== Chlamydomonas reinhardtii CPN10 – Chaperonin 10 ==

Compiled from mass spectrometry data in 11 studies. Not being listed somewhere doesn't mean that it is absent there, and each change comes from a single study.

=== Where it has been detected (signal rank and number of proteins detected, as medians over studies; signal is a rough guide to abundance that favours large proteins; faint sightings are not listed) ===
• cultured cells — rank 530 of 1900 (9 studies, middle half 450 to 590)

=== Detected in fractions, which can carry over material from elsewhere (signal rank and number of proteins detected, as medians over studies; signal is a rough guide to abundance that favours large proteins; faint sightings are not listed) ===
• cultured cells, mitochondria — rank 140 of 600 (1 study)
• cultured cells, thylakoid membranes — rank 240 of 1300 (1 study)